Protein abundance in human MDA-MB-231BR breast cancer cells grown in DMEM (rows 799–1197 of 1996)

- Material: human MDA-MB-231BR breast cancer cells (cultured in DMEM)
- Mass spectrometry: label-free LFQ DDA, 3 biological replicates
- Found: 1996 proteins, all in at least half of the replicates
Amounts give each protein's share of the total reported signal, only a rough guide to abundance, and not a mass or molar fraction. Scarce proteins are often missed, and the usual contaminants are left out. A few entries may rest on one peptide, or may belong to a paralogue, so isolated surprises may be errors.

- DDT, D-dopachrome decarboxylase [0.016%]
- TOMM6, Mitochondrial import receptor subunit TOM6 homolog [0.016%, found in 2 of 3]
- SUCLG1, Succinate--CoA ligase [ADP/GDP-forming] subunit alpha, mitochondrial [0.016%, found in 2 of 3]
- KHDRBS1, KH domain-containing, RNA-binding, signal transduction-associated protein 1 [0.016%]
- LDLR, Low-density lipoprotein receptor [0.016%]
- CASP3, Caspase-3 [0.016%]
- YLPM1, YLP motif-containing protein 1 [0.016%]
- SAR1A, Small COPII coat GTPase SAR1A [0.016%]
- SRPRB, Signal recognition particle receptor subunit beta [0.016%]
- RALY, RNA-binding protein Raly [0.016%]
- GSTM3, Glutathione S-transferase Mu 3 [0.016%]
- ITGA6, Integrin alpha-6 [0.015%]
- AKAP2 [0.015%]
- MAT2B, Methionine adenosyltransferase 2 subunit beta [0.015%]
- LAMTOR5, Ragulator complex protein LAMTOR5 [0.015%]
- ARHGAP1, Rho GTPase-activating protein 1 [0.015%]
- RPS8, Small ribosomal subunit protein eS8 [0.015%]
- CREB1, Cyclic AMP-responsive element-binding protein 1 [0.015%]
- LMAN1, Protein ERGIC-53 [0.015%]
- TUBB3, Tubulin beta-3 chain [0.015%]
- CTSB, Cathepsin B [0.015%]
- SNX5, Sorting nexin-5 [0.015%]
- WDHD1, WD repeat and HMG-box DNA-binding protein 1 [0.015%]
- HINT2, Adenosine 5'-monophosphoramidase HINT2 [0.015%]
- HNRNPR, Heterogeneous nuclear ribonucleoprotein R [0.015%]
- HARS [0.015%]
- PTMS, Parathymosin [0.015%]
- PSME3, Proteasome activator complex subunit 3 [0.015%]
- LPPR4 [0.015%]
- TPR, Nucleoprotein TPR [0.015%]
- CMPK1, UMP-CMP kinase [0.015%]
- RPL7A, Large ribosomal subunit protein eL8 [0.015%]
- GALK1, Galactokinase [0.015%]
- ECHS1, Enoyl-CoA hydratase, mitochondrial [0.015%]
- RFC2, Replication factor C subunit 2 [0.015%]
- FNTA, Protein farnesyltransferase/geranylgeranyltransferase type-1 subunit alpha [0.015%]
- CRIM1, Cysteine-rich motor neuron 1 protein [0.015%]
- ITPA, Inosine triphosphate pyrophosphatase [0.015%]
- RBM42, RNA-binding protein 42 [0.015%]
- TBCB, Tubulin-folding cofactor B [0.015%]
- DOHH, Deoxyhypusine hydroxylase [0.014%]
- LMAN2, Vesicular integral-membrane protein VIP36 [0.014%]
- PRMT1, Protein arginine N-methyltransferase 1 [0.014%]
- LRRFIP1, Leucine-rich repeat flightless-interacting protein 1 [0.014%]
- DBNL, Drebrin-like protein [0.014%]
- HCFC1, Host cell factor 1 [0.014%]
- RTCB, RNA-splicing ligase RtcB homolog [0.014%]
- SUPT6H, Transcription elongation factor SPT6 [0.014%]
- CRKL, Crk-like protein [0.014%]
- IDH1, Isocitrate dehydrogenase [NADP] cytoplasmic [0.014%]
- RAC1, Ras-related C3 botulinum toxin substrate 1 [0.014%]
- PAIP1, Polyadenylate-binding protein-interacting protein 1 [0.014%]
- DLAT, Dihydrolipoyllysine-residue acetyltransferase component of pyruvate dehydrogenase complex, mitochondrial [0.014%]
- CNN2, Calponin-2 [0.014%]
- ARHGAP17, Rho GTPase-activating protein 17 [0.014%]
- FASN, Fatty acid synthase [0.014%]
- DAZAP1, DAZ-associated protein 1 [0.014%]
- PDCL3, Phosducin-like protein 3 [0.014%]
- TRIM44, Tripartite motif-containing protein 44 [0.014%]
- HSPA4L, Heat shock 70 kDa protein 4L [0.014%]
- NOP58, Nucleolar protein 58 [0.014%]
- SNW1, SNW domain-containing protein 1 [0.014%]
- IGBP1, Immunoglobulin-binding protein 1 [0.014%]
- LETM1, Mitochondrial proton/calcium exchanger protein [0.014%]
- PRRC2C, Protein PRRC2C [0.014%]
- CHMP6, Charged multivesicular body protein 6 [0.014%]
- H1FX [0.014%]
- EIF3M, Eukaryotic translation initiation factor 3 subunit M [0.014%]
- PSMA1, Proteasome subunit alpha type-1 [0.014%]
- HMGN5, High mobility group nucleosome-binding domain-containing protein 5 [0.014%]
- LAP3, Cytosol aminopeptidase [0.014%]
- RPL26L1, Ribosomal protein uL24-like [0.014%]
- FHL2, Four and a half LIM domains protein 2 [0.014%]
- PRPF19, Pre-mRNA-processing factor 19 [0.014%]
- STK24, Serine/threonine-protein kinase 24 [0.014%]
- ILF2, Interleukin enhancer-binding factor 2 [0.014%]
- KLC2, Kinesin light chain 2 [0.014%]
- SLC7A5, Large neutral amino acids transporter small subunit 1 [0.014%]
- CHP1, Calcineurin B homologous protein 1 [0.014%]
- SP100, Nuclear autoantigen Sp-100 [0.014%]
- PCYT1A, Choline-phosphate cytidylyltransferase A [0.013%]
- HADHB, Trifunctional enzyme subunit beta, mitochondrial [0.013%]
- ZNHIT6, Box C/D snoRNA protein 1 [0.013%]
- HGS, Hepatocyte growth factor-regulated tyrosine kinase substrate [0.013%]
- VIPAS39, Spermatogenesis-defective protein 39 homolog [0.013%]
- BTF3L4, Transcription factor BTF3 homolog 4 [0.013%]
- RAB2A, Ras-related protein Rab-2A [0.013%]
- DCTN1, Dynactin subunit 1 [0.013%]
- PPP1CC, Serine/threonine-protein phosphatase PP1-gamma catalytic subunit [0.013%]
- PFDN5, Prefoldin subunit 5 [0.013%]
- MPRIP, Myosin phosphatase Rho-interacting protein [0.013%]
- PSMD13, 26S proteasome non-ATPase regulatory subunit 13 [0.013%]
- CD320, CD320 antigen [0.013%]
- ATXN2L, Ataxin-2-like protein [0.013%]
- SEPTIN2, Septin-2 [0.013%]
- MAGED2, Melanoma-associated antigen D2 [0.013%]
- CLINT1, Clathrin interactor 1 [0.013%]
- EIF4EBP1, Eukaryotic translation initiation factor 4E-binding protein 1 [0.013%]
- RPS13, Small ribosomal subunit protein uS15 [0.013%]
- QARS [0.013%]
- ARFIP1, Arfaptin-1 [0.013%]
- SDPR [0.013%]
- THBD, Thrombomodulin [0.013%]
- GMPS, GMP synthase [glutamine-hydrolyzing] [0.013%]
- HUWE1, E3 ubiquitin-protein ligase HUWE1 [0.013%]
- LAMC1, Laminin subunit gamma-1 [0.013%]
- RPS6, Small ribosomal subunit protein eS6 [0.013%]
- CST4, Cystatin-S [0.013%]
- SERPINH1, Serpin H1 [0.013%]
- SEC62, Translocation protein SEC62 [0.013%, found in 2 of 3]
- DPP3, Dipeptidyl peptidase 3 [0.013%]
- DDOST, Dolichyl-diphosphooligosaccharide--protein glycosyltransferase 48 kDa subunit [0.013%]
- WDR44, WD repeat-containing protein 44 [0.013%]
- IGF2R, Cation-independent mannose-6-phosphate receptor [0.013%]
- ZNF207, BUB3-interacting and GLEBS motif-containing protein ZNF207 [0.013%]
- PNP, Purine nucleoside phosphorylase [0.013%]
- SNX9, Sorting nexin-9 [0.013%]
- CLPP, ATP-dependent Clp protease proteolytic subunit, mitochondrial [0.013%]
- PM20D2, Xaa-Arg dipeptidase [0.013%]
- PHF5A, PHD finger-like domain-containing protein 5A [0.013%]
- TRA2A, Transformer-2 protein homolog alpha [0.013%]
- RAE1, mRNA export factor RAE1 [0.013%]
- MCM6, DNA replication licensing factor MCM6 [0.013%]
- SNX1, Sorting nexin-1 [0.013%]
- SNX12, Sorting nexin-12 [0.013%]
- TWF2, Twinfilin-2 [0.013%]
- VASP, Vasodilator-stimulated phosphoprotein [0.012%]
- PEPD, Xaa-Pro dipeptidase [0.012%]
- PPP2CA, Serine/threonine-protein phosphatase 2A catalytic subunit alpha isoform [0.012%]
- TSEN15, tRNA-splicing endonuclease subunit Sen15 [0.012%]
- CIAPIN1, Anamorsin [0.012%]
- VBP1, Prefoldin subunit 3 [0.012%]
- YWHAH, 14-3-3 protein eta [0.012%]
- GTF2I, General transcription factor II-I [0.012%]
- BIN1, Myc box-dependent-interacting protein 1 [0.012%]
- TOMM22, Mitochondrial import receptor subunit TOM22 homolog [0.012%]
- ACTR2, Actin-related protein 2 [0.012%]
- HEBP1, Heme-binding protein 1 [0.012%]
- COPS4, COP9 signalosome complex subunit 4 [0.012%]
- BLMH, Bleomycin hydrolase [0.012%]
- THUMPD1, THUMP domain-containing protein 1 [0.012%]
- FAM32A, Protein FAM32A [0.012%]
- MYOF, Myoferlin [0.012%]
- EPRS [0.012%]
- SRRT, Serrate RNA effector molecule homolog [0.012%]
- NTMT1, N-terminal Xaa-Pro-Lys N-methyltransferase 1 [0.012%]
- GMFG, Glia maturation factor gamma [0.012%]
- OGDH, 2-oxoglutarate dehydrogenase complex component E1 [0.012%]
- HLA-G, HLA class I histocompatibility antigen, alpha chain G [0.012%]
- JUN, Transcription factor Jun [0.012%]
- TXNDC9, Thioredoxin domain-containing protein 9 [0.012%]
- SPAG9, C-Jun-amino-terminal kinase-interacting protein 4 [0.012%]
- LYRM7, Complex III assembly factor LYRM7 [0.012%]
- NMD3, 60S ribosomal export protein NMD3 [0.012%]
- USP5, Ubiquitin carboxyl-terminal hydrolase 5 [0.012%]
- VPS28, Vacuolar protein sorting-associated protein 28 homolog [0.012%]
- ARF1, ADP-ribosylation factor 1 [0.012%]
- PSMA6, Proteasome subunit alpha type-6 [0.012%]
- RPAP3, RNA polymerase II-associated protein 3 [0.012%]
- SSR4, Translocon-associated protein subunit delta [0.012%]
- CS, Citrate synthase, mitochondrial [0.012%]
- CAMK2D, Calcium/calmodulin-dependent protein kinase type II subunit delta [0.012%]
- WBP4, WW domain-binding protein 4 [0.012%]
- PHAX, Phosphorylated adapter RNA export protein [0.012%]
- TUBA4A, Tubulin alpha-4A chain [0.012%]
- SYNE2, Nesprin-2 [0.012%]
- NAE1, NEDD8-activating enzyme E1 regulatory subunit [0.012%]
- RPS16, Small ribosomal subunit protein uS9 [0.012%]
- BZW1, eIF5-mimic protein 2 [0.012%]
- CHCHD3, MICOS complex subunit MIC19 [0.012%]
- NDUFV2, NADH dehydrogenase [ubiquinone] flavoprotein 2, mitochondrial [0.012%]
- SRP14, Signal recognition particle 14 kDa protein [0.012%]
- RPL30, Large ribosomal subunit protein eL30 [0.012%, found in 2 of 3]
- SUPT16H, FACT complex subunit SPT16 [0.012%]
- UBE2R2, Ubiquitin-conjugating enzyme E2 R2 [0.012%, found in 2 of 3]
- GOLM1, Golgi membrane protein 1 [0.012%]
- CTNNBL1, Beta-catenin-like protein 1 [0.012%]
- SLC25A6, ADP/ATP translocase 3 [0.012%]
- PELP1, Proline-, glutamic acid- and leucine-rich protein 1 [0.012%]
- MRPS18B, Small ribosomal subunit protein mS40 [0.012%]
- NDUFB11, NADH dehydrogenase [ubiquinone] 1 beta subcomplex subunit 11, mitochondrial [0.011%]
- BRD4, Bromodomain-containing protein 4 [0.011%]
- CARHSP1, Calcium-regulated heat-stable protein 1 [0.011%]
- SNX2, Sorting nexin-2 [0.011%]
- CNPY3, Protein canopy homolog 3 [0.011%]
- ARHGAP29, Rho GTPase-activating protein 29 [0.011%]
- SUPT5H, Transcription elongation factor SPT5 [0.011%]
- COPS8, COP9 signalosome complex subunit 8 [0.011%]
- RPS11, Small ribosomal subunit protein uS17 [0.011%]
- ACADM, Medium-chain specific acyl-CoA dehydrogenase, mitochondrial [0.011%]
- ECSIT, Evolutionarily conserved signaling intermediate in Toll pathway, mitochondrial [0.011%]
- LYAR, Cell growth-regulating nucleolar protein [0.011%]
- ATP6V1G1, V-type proton ATPase subunit G 1 [0.011%]
- BUD13, BUD13 homolog [0.011%]
- SNRNP70, U1 small nuclear ribonucleoprotein 70 kDa [0.011%]
- NUP62, Nuclear pore glycoprotein p62 [0.011%]
- DAD1, Dolichyl-diphosphooligosaccharide--protein glycosyltransferase subunit DAD1 [0.011%]
- NELFE, Negative elongation factor E [0.011%]
- KAT7, Histone acetyltransferase KAT7 [0.011%]
- MYEF2, Myelin expression factor 2 [0.011%]
- NANS, N-acetylneuraminate-9-phosphate synthase [0.011%]
- ABHD10, Palmitoyl-protein thioesterase ABHD10, mitochondrial [0.011%]
- MANF, Mesencephalic astrocyte-derived neurotrophic factor [0.011%]
- NOP2, 28S rRNA (cytosine(4447)-C(5))-methyltransferase [0.011%]
- FDX1L [0.011%]
- APEH, Acylamino-acid-releasing enzyme [0.011%]
- ACAA2, 3-ketoacyl-CoA thiolase, mitochondrial [0.011%]
- GRPEL1, GrpE protein homolog 1, mitochondrial [0.011%]
- PRCC, Proline-rich protein PRCC [0.011%]
- EIF4A2, Eukaryotic initiation factor 4A-II [0.011%]
- CHMP5, Charged multivesicular body protein 5 [0.011%]
- RPL27, Large ribosomal subunit protein eL27 [0.011%]
- PPP5C, Serine/threonine-protein phosphatase 5 [0.011%]
- PNPO, Pyridoxine-5'-phosphate oxidase [0.011%]
- RGS10, Regulator of G-protein signaling 10 [0.011%]
- CDC5L, Cell division cycle 5-like protein [0.011%]
- DDX27, Probable ATP-dependent RNA helicase DDX27 [0.011%]
- RPS9, Small ribosomal subunit protein uS4 [0.011%]
- SARS [0.011%]
- TKT, Transketolase [0.011%]
- EIF2S3, Eukaryotic translation initiation factor 2 subunit 3 [0.011%]
- NOL3, Nucleolar protein 3 [0.011%]
- XPO1, Exportin-1 [0.011%]
- IFITM1, Interferon-induced transmembrane protein 1 [0.011%]
- NDRG1, Protein NDRG1 [0.011%]
- MACROD1, ADP-ribose glycohydrolase MACROD1 [0.011%]
- POLR2I, DNA-directed RNA polymerase II subunit RPB9 [0.011%]
- NUFIP2, FMR1-interacting protein NUFIP2 [0.011%]
- NUP43, Nucleoporin Nup43 [0.011%]
- PML, Protein PML [0.011%]
- TARS [0.011%]
- NPLOC4, Nuclear protein localization protein 4 homolog [0.011%]
- HTATSF1, 17S U2 SnRNP complex component HTATSF1 [0.011%]
- CCT7, T-complex protein 1 subunit eta [0.011%]
- EXOSC3, Exosome complex component RRP40 [0.011%]
- STK26, Serine/threonine-protein kinase 26 [0.01%, found in 2 of 3]
- EXOSC4, Exosome complex component RRP41 [0.01%]
- RPL27A, Large ribosomal subunit protein uL15 [0.01%]
- ZRANB2, Zinc finger Ran-binding domain-containing protein 2 [0.01%]
- BCL2L13, Bcl-2-like protein 13 [0.01%]
- DNAJA2, DnaJ homolog subfamily A member 2 [0.01%]
- RPL23, Large ribosomal subunit protein uL14 [0.01%]
- NARS [0.01%]
- DDX19A, ATP-dependent RNA helicase DDX19A [0.01%]
- TNPO2, Transportin-2 [0.01%]
- EPS15, Epidermal growth factor receptor substrate 15 [0.01%]
- MYCBP, c-Myc-binding protein [0.01%]
- SOD2, Superoxide dismutase [Mn], mitochondrial [0.01%]
- LRRC59, Leucine-rich repeat-containing protein 59 [0.01%]
- UBXN7, UBX domain-containing protein 7 [0.01%]
- MDC1, Mediator of DNA damage checkpoint protein 1 [0.01%]
- ACTR1A, Alpha-centractin [0.01%]
- COX4I1, Cytochrome c oxidase subunit 4 isoform 1, mitochondrial [0.01%, found in 2 of 3]
- EIF4A3, Eukaryotic initiation factor 4A-III [0.01%]
- PYGL, Glycogen phosphorylase, liver form [0.01%]
- TIMM13, Mitochondrial import inner membrane translocase subunit Tim13 [0.01%]
- BCAM, Basal cell adhesion molecule [0.01%]
- LACTB2, Endoribonuclease LACTB2 [0.01%]
- ZNF787, Zinc finger protein 787 [0.01%]
- ASNA1 [0.01%]
- LEO1, RNA polymerase-associated protein LEO1 [0.01%]
- ATG3, Ubiquitin-like-conjugating enzyme ATG3 [0.01%]
- CCDC6, Coiled-coil domain-containing protein 6 [0.0099%]
- ADK, Adenosine kinase [0.0099%]
- CAT, Catalase [0.0099%]
- EBNA1BP2, Probable rRNA-processing protein EBP2 [0.0099%]
- UBE2G1, Ubiquitin-conjugating enzyme E2 G1 [0.0099%]
- ATP5O [0.0099%]
- ATXN2, Ataxin-2 [0.0099%]
- FAM114A1, Protein NOXP20 [0.0098%]
- MMP240S [0.0098%]
- ADD1, Alpha-adducin [0.0098%]
- BAP18 [0.0098%]
- CTSZ, Cathepsin Z [0.0098%]
- SCP2, Sterol carrier protein 2 [0.0098%]
- DSG2, Desmoglein-2 [0.0098%]
- TSN, Translin [0.0098%, found in 2 of 3]
- COPB1, Coatomer subunit beta [0.0098%]
- RPN1, Dolichyl-diphosphooligosaccharide--protein glycosyltransferase subunit 1 [0.0097%]
- COA7, Cytochrome c oxidase assembly factor 7 [0.0097%]
- CTNNB1, Catenin beta-1 [0.0097%]
- HIBADH, 3-hydroxyisobutyrate dehydrogenase, mitochondrial [0.0097%]
- PPID, Peptidyl-prolyl cis-trans isomerase D [0.0097%]
- LIMA1, LIM domain and actin-binding protein 1 [0.0097%]
- HMOX2, Heme oxygenase 2 [0.0097%]
- U2SURP, U2 snRNP-associated SURP motif-containing protein [0.0096%, found in 2 of 3]
- PRKAR1A, cAMP-dependent protein kinase type I-alpha regulatory subunit [0.0096%]
- EML4, Echinoderm microtubule-associated protein-like 4 [0.0096%]
- PCBD1, Pterin-4-alpha-carbinolamine dehydratase [0.0096%, found in 2 of 3]
- DIAPH1, Protein diaphanous homolog 1 [0.0096%]
- MRPL49, Large ribosomal subunit protein mL49 [0.0096%]
- RPL18, Large ribosomal subunit protein eL18 [0.0096%]
- FTO, Alpha-ketoglutarate-dependent dioxygenase FTO [0.0096%]
- ESF1, ESF1 homolog [0.0096%]
- C9orf78, Splicing factor C9orf78 [0.0095%]
- MCM2, DNA replication licensing factor MCM2 [0.0095%]
- UQCRC2, Cytochrome b-c1 complex subunit 2, mitochondrial [0.0095%]
- RPL9, Large ribosomal subunit protein uL6 [0.0095%]
- NCSTN, Nicastrin [0.0094%]
- SDF4, 45 kDa calcium-binding protein [0.0094%]
- NUDT21, Cleavage and polyadenylation specificity factor subunit 5 [0.0094%]
- RPA3, Replication protein A 14 kDa subunit [0.0094%]
- TOP2A, DNA topoisomerase 2-alpha [0.0094%]
- VPS4B, Vacuolar protein sorting-associated protein 4B [0.0094%]
- CHMP1A, Charged multivesicular body protein 1a [0.0094%]
- EHD4, EH domain-containing protein 4 [0.0094%]
- NOP16, Nucleolar protein 16 [0.0094%]
- RDX, Radixin [0.0094%]
- RUFY1, RUN and FYVE domain-containing protein 1 [0.0093%]
- PBK, Lymphokine-activated killer T-cell-originated protein kinase [0.0093%]
- SAE1, SUMO-activating enzyme subunit 1 [0.0093%]
- TRAP1, Heat shock protein 75 kDa, mitochondrial [0.0093%]
- TOR1AIP2 [0.0093%]
- SON, Protein SON [0.0093%]
- ASF1B, Histone chaperone ASF1B [0.0093%]
- MAX, Protein max [0.0093%]
- SSSCA1 [0.0092%]
- SNAPIN, SNARE-associated protein Snapin [0.0092%]
- POLE3, DNA polymerase epsilon subunit 3 [0.0092%]
- CHD4, Chromodomain-helicase-DNA-binding protein 4 [0.0092%]
- PTPN11, Tyrosine-protein phosphatase non-receptor type 11 [0.0092%]
- OS9, Protein OS-9 [0.0092%]
- SNX3, Sorting nexin-3 [0.0092%]
- SDHB, Succinate dehydrogenase [ubiquinone] iron-sulfur subunit, mitochondrial [0.0092%]
- GSN, Gelsolin [0.0092%]
- DLG1, Disks large homolog 1 [0.0092%]
- CISD2, CDGSH iron-sulfur domain-containing protein 2 [0.0092%]
- UTP3, Something about silencing protein 10 [0.0091%]
- CAMK1, Calcium/calmodulin-dependent protein kinase type 1 [0.0091%]
- CHRAC1, Chromatin accessibility complex protein 1 [0.0091%]
- TUBB2A, Tubulin beta-2A chain [0.0091%]
- FARSA, Phenylalanine--tRNA ligase alpha subunit [0.0091%]
- SNX6, Sorting nexin-6 [0.0091%]
- GON7, EKC/KEOPS complex subunit GON7 [0.0091%]
- ANXA7, Annexin A7 [0.0091%]
- MACF1 [0.0091%]
- PDHB, Pyruvate dehydrogenase E1 component subunit beta, mitochondrial [0.0091%]
- PHLPP1, PH domain leucine-rich repeat-containing protein phosphatase 1 [0.0091%]
- TRIAP1, TP53-regulated inhibitor of apoptosis 1 [0.009%]
- CTNND1, Catenin delta-1 [0.009%]
- ENO2, Gamma-enolase [0.009%]
- AKR7A2, Aflatoxin B1 aldehyde reductase member 2 [0.009%]
- TRA2B, Transformer-2 protein homolog beta [0.009%, found in 2 of 3]
- ALDH2, Aldehyde dehydrogenase, mitochondrial [0.009%]
- ERI1, 3'-5' exoribonuclease 1 [0.009%, found in 2 of 3]
- THYN1, Thymocyte nuclear protein 1 [0.009%]
- ARMCX2, Armadillo repeat-containing X-linked protein 2 [0.009%]
- SLC25A5, ADP/ATP translocase 2 [0.009%]
- PPP3R1, Calcineurin subunit B type 1 [0.0089%]
- LTA4H, Leukotriene A-4 hydrolase [0.0089%]
- FKBP9, Peptidyl-prolyl cis-trans isomerase FKBP9 [0.0089%]
- SRM, Spermidine synthase [0.0089%]
- DHX15, ATP-dependent RNA helicase DHX15 [0.0088%]
- AKAP8, A-kinase anchor protein 8 [0.0088%]
- GNB2, Guanine nucleotide-binding protein G(I)/G(S)/G(T) subunit beta-2 [0.0088%]
- HADHA, Trifunctional enzyme subunit alpha, mitochondrial [0.0088%]
- PSMB9, Proteasome subunit beta type-9 [0.0088%]
- DUX1, Double homeobox protein 1 [0.0088%]
- DNM1L, Dynamin-1-like protein [0.0088%]
- GATD3, Glutamine amidotransferase-like class 1 domain-containing protein 3, mitochondrial [0.0088%]
- SURF6, Surfeit locus protein 6 [0.0088%]
- AKAP13, A-kinase anchor protein 13 [0.0088%]
- ERRFI1, ERBB receptor feedback inhibitor 1 [0.0087%]
- ARCN1, Coatomer subunit delta [0.0087%]
- RBM25, RNA-binding protein 25 [0.0087%]
- RPS2, Small ribosomal subunit protein uS5 [0.0087%]
- SEC31A, Protein transport protein Sec31A [0.0087%]
- RRS1, Ribosome biogenesis regulatory protein homolog [0.0087%]
- PACSIN2, Protein kinase C and casein kinase substrate in neurons protein 2 [0.0087%]
- EIF3I, Eukaryotic translation initiation factor 3 subunit I [0.0087%]
- RBM17, Splicing factor 45 [0.0087%]
- NUDT9, ADP-ribose pyrophosphatase, mitochondrial [0.0087%]
- AK4, Adenylate kinase 4, mitochondrial [0.0086%]
- AK6, Adenylate kinase isoenzyme 6 [0.0086%]
- TNFRSF10B, Tumor necrosis factor receptor superfamily member 10B [0.0086%]
- TFRC, Transferrin receptor protein 1 [0.0086%]
- SRI, Sorcin [0.0086%]
- P4HA1, Prolyl 4-hydroxylase subunit alpha-1 [0.0086%]
- AIM1 [0.0086%]
- HSBP1, Heat shock factor-binding protein 1 [0.0085%]
- RBM12, RNA-binding protein 12 [0.0085%]
- U2AF1, Splicing factor U2AF 35 kDa subunit [0.0085%]
- MAGOH, Protein mago nashi homolog [0.0085%]
- CBR3, Carbonyl reductase [NADPH] 3 [0.0085%]
- PURA, Transcriptional activator protein Pur-alpha [0.0085%]
- RPL5, Large ribosomal subunit protein uL18 [0.0085%]
- SEC63, Translocation protein SEC63 homolog [0.0084%]
- RPL24, Large ribosomal subunit protein eL24 [0.0084%]
- RBFOX1, RNA binding protein fox-1 homolog 1 [0.0084%]
- FUBP3, Far upstream element-binding protein 3 [0.0084%]
- AMPH, Amphiphysin [0.0083%]
- ALDH9A1, 4-trimethylaminobutyraldehyde dehydrogenase [0.0083%]
- TCERG1, Transcription elongation regulator 1 [0.0083%]
- CCDC43, Coiled-coil domain-containing protein 43 [0.0083%]
- PDLIM7, PDZ and LIM domain protein 7 [0.0083%]
- IDI1, Isopentenyl-diphosphate Delta-isomerase 1 [0.0083%]
- NIT2, Omega-amidase NIT2 [0.0083%]
- NFKB2, Nuclear factor NF-kappa-B p100 subunit [0.0082%]
- SND1, Staphylococcal nuclease domain-containing protein 1 [0.0082%]